**Sus scrofa XP_003135174.1 – 3-hydroxyacyl-CoA dehydrogenase type-2 isoform X2**

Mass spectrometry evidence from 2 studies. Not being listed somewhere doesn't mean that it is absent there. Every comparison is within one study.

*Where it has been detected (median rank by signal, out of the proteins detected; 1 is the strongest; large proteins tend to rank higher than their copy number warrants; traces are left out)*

heart [rank 170 of 1300 (2 studies, 110 to 230)]
skeletal muscle [rank 430 of 2100 (1 study)]
biceps femoris muscle [rank 370 of 910 (1 study)]
triceps brachii muscle [rank 380 of 950 (1 study)]